Escherichia coli Ec223 biofilms: TMN-selected variant versus parental strain, untreated

A rifampicin-resistant variant was selected from E. coli strain Ec223 biofilms after a month of exposure to the cationic amine biocide TMN. Biofilms of the variant and of its parental strain were grown for 72 h and then given water for 24 h at 20 °C. The comparison therefore shows how the selected variant differs from its parent without the biocide.

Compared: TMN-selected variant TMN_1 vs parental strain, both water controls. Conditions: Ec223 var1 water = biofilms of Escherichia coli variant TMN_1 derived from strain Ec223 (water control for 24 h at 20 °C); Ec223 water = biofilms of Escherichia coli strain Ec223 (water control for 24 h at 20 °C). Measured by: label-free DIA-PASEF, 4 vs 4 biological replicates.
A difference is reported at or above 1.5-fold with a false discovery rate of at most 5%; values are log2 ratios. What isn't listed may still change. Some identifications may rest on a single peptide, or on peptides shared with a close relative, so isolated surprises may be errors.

Of 2478 proteins tested, none was higher and 2 lower in “Ec223 var1 water” than in “Ec223 water”.

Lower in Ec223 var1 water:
flgK (Flagellar hook-associated protein 1): -2.7, 4/4 agree; flgL (Flagellar hook-associated protein 3): -2.6, 4/4 agree.

The two proteins that fall, FlgK and FlgL, form the junction between the flagellar hook and the filament. The variant is a single selected isolate and may carry several mutations.